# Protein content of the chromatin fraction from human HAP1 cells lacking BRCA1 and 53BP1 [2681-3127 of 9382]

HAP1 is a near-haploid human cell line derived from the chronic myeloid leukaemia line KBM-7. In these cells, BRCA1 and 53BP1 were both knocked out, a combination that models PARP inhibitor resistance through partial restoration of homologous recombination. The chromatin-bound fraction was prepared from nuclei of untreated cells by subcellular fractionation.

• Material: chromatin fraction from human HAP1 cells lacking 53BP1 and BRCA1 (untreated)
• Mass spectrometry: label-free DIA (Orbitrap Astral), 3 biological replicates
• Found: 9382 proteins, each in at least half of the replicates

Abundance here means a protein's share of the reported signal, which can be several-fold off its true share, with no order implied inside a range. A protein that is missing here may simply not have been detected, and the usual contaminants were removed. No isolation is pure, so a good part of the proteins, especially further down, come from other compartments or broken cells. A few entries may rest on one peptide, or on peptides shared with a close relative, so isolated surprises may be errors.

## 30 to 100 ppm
• AACS
• AAMDC
• AATF
• ABT1
• ACAA1
• ACACB/ACACA
• ADI1
• ADNP2
• ADO
• ADPRS
• AFG3L2
• AGA
• AHCYL1/AHCYL2
• ALG1
• AMPD2
• ANAPC7
• ANKLE2
• ANXA11
• ARF1
• ARHGAP29
• ARHGEF1
• ARHGEF7
• ARID1B
• ARID2
• ARL6IP6
• ARL8B
• ARMC6
• ARMCX3
• ASAH1
• ASCC2
• ASRGL1
• ATL1
• ATL2
• ATP11C
• ATP2B2
• ATP5F1E/ATP5F1EP2
• ATP5PD
• ATP6V0A1
• ATPAF1
• ATR
• ATRX
• AUP1
• B4GAT1
• BACC1
• BAZ1A
• BCKDHA
• BCL9
• BLNK
• BLTP2
• BNIP1
• BPTF
• BST2
• BUB1B
• C1orf52
• C5orf22
• C8orf33
• C9orf78
• CAND2/CAND1
• CCDC39
• CCDC47
• CCDC50
• CCNT1
• CD276
• CDC26
• CDC42BPB
• CDCA2
• CDK13
• CDKAL1
• CDKN1B
• CENPH
• CETN3
• CGNL1
• CHAC2
• CHD8
• CHMP2B
• CHP1
• CHST14
• CHURC1
• CKS1B
• CLASP1
• CLCC1
• CNBP
• COA6
• COL6A1
• COLGALT2
• COMMD2
• COPRS
• COQ9
• COX7A2
• CROCC
• CSRP1
• CTDP1
• CWC22
• DAXX
• DBR1
• DERPC
• DHX16
• DHX37
• DHX57/DHX36
• DMAP1
• DMD
• DNAJC10
• DNAJC17
• DOCK7
• DPYSL4
• DUSP3
• DUSP9
• DVL2
• DYNLT1
• EEA1
• EIPR1
• ELOA
• ELP1
• ELP3
• ENY2
• EPN1
• ERAP1
• ERCC6L
• ERGIC2
• ERMN
• EXOSC2
• EZH2
• FADD
• FADS1
• FAHD2B/FAHD2A
• FAM114A2
• FAM169A
• FAM193A
• FAM78B
• FARS2
• FASTKD2
• FECH
• FMNL3/FMNL2
• FOXK1
• FSAF1
• FUCA2
• FUNDC2
• FXN
• FYTTD1
• GAA
• GALK1
• GATB
• GCLC
• GIGYF2
• GINS2
• GLA
• GMNN
• GMPR/GMPR2
• GNA11
• GNL2
• GOLM1
• GPALPP1
• GPC4
• GRIPAP1
• GSK3B
• GSTA4
• GTF2A1
• GTF2E1
• GTF2E2
• GTF3C3
• GTSF1
• HAGH
• HCCS
• HDDC2
• HERC2
• HGS
• HLA-B/HLA-E
• HMMR
• HPF1
• HSD17B7
• IAH1
• IBA57
• ICAM5
• IMMT
• INTS13
• INTS14
• INTS7
• INTS9
• IRF2BP1
• IRGQ
• ITCH
• KDM5A
• KDM6A
• KIF1B/KIF1A
• KNTC1
• KPNA5/KPNA6/KPNA1
• LARP4B
• LGALSL
• LMNB2
• LMO7
• LRRFIP1
• LUC7L
• LYRM4
• MACROD1
• MAIP1
• MAN1A1
• MAN2A1
• MAN2B1
• MAOA
• MAPRE2
• MBNL2/MBNL1/MBNL3
• MBOAT7
• MCAT
• MECP2
• MED24
• MED25
• MET/SRC/FRK/…
• METTL16
• METTL2B
• MFF
• MFN2/MFN1
• MKRN2
• MMTAG2
• MNAT1
• MOB4
• MORC3
• MPHOSPH6
• MPP2/PALS2
• MPST
• MPZL1
• MRGBP
• MRPL10
• MRPL14
• MRPL15
• MRPL16
• MRPL22
• MRPL23
• MRPL39
• MRPL43
• MRPL55
• MRPL57
• MRPS12
• MRPS35
• MRPS5
• MTPAP
• MTPN
• MYG1
• MYO18B
• MYO1C
• NAA11
• NAAA
• NABP1/NABP2
• NAPRT
• NCAPD3
• NDUFV3
• NECAP1
• NEK9
• NEMF
• NFATC2IP
• NHLRC2
• NME3
• NOMO1
• NOP53
• NOPCHAP1
• NRBP1
• NRM
• NSMCE1
• NSUN5
• NSUN6
• NT5C3A
• NT5DC1
• NT5DC3
• NUDT4
• NUP42
• OCRL
• OGFOD1
• OR4K3
• ORC3
• OSTC
• P3H1
• P4HA2
• PAAF1
• PACSIN3
• PAF1
• PC
• PCYOX1L
• PDCD4
• PDF
• PDIA5
• PDK3
• PDLIM7
• PDXDC1
• PDZD11
• PFDN4
• PHKB
• PICALM
• PIGS
• PIN4
• PITHD1
• PKN2
• PLEC
• PLEKHA5
• PLOD2
• PML
• PNMA1
• POGLUT3
• POLD3
• POLG
• POLR1F
• POLR2J
• POLR3A/POLR1A
• POU3F3/POU3F2/POU5F1
• PPIC
• PPP2R5B/PPP2R5E
• PPP4R1
• PRCC
• PRKAG1
• PRKAR1A
• PROCR
• PRORP
• PRPF38A
• PRPSAP1
• PSMF1
• PTER
• PTPN9
• PTPRF
• QRICH1
• RAB33B
• RAB3GAP1
• RABAC1
• RABEPK
• RAMAC
• RAP2A/RAP2B/RAP2C
• RARS2
• RBM15
• RBM26
• RBM38
• RBPMS
• RBPMS2
• RCOR1
• RELA
• RETSAT
• RHBDD2
• RHOT1
• RNASEH2C
• RNASET2
• RNF169
• RNF2
• RNF40
• RPL37
• RPS19BP1
• RPS6KA1
• RRP1
• S100A13
• SAAL1
• SAC3D1
• SAP130
• SAP30BP
• SARS2
• SCAF11
• SCAMP1
• SCLY
• SDCBP
• SEC16A
• SEC23B
• SEC23IP
• SEC24A
• SEC24B
• SELENON
• SGO2
• SGPL1
• SH3GLB1
• SH3GLB2/SH3GLB1
• SLBP
• SLC17A5
• SLC25A24
• SLC29A1
• SLC39A14
• SLFN11
• SMAP1
• SMYD3
• SNAP29
• SPAG7
• SPRYD4
• SPTB/SPTBN1
• SPTLC1
• SRP54
• STAM
• STAT1
• STEEP1
• SUDS3
• SWAP70
• SYNE2
• SYNJ2BP
• TACC3
• TAF9/TAF9B
• TBC1D13
• TCAF1
• TCEAL4
• TCF25
• TDP2
• TEAD1/TEAD4/TEAD3
• THOC1
• THOC3
• THOC6
• THUMPD3
• TJP2
• TMEM106B
• TMEM230
• TMEM259
• TMEM41B
• TMEM9B/TMEM9
• TMSB4X
• TMX2
• TNKS1BP1
• TOR1AIP1
• TOX4
• TP53
• TRIM9
• TRMT6
• TRNT1
• TRRAP
• TSEN34
• TTC9C
• TUBB6
• TXLNG
• TYK2
• UAP1L1
• UBE2D2
• UBE4A
• UBQLN1
• UBXN4
• UGGT2/UGGT1
• UNC45A
• UPF2
• UQCR10
• USP3
• USP48
• UTRN
• VAMP2/VAMP3
• VPS33A
• VTA1
• VTI1B
• WASF2
• WDR44
• WDR76
• WIPF3
• WRAP53
• WRNIP1
• XPC
• YES1
• YIPF4
• YY1
• ZBTB33
• ZMYM4
• ZNF592
• ZPR1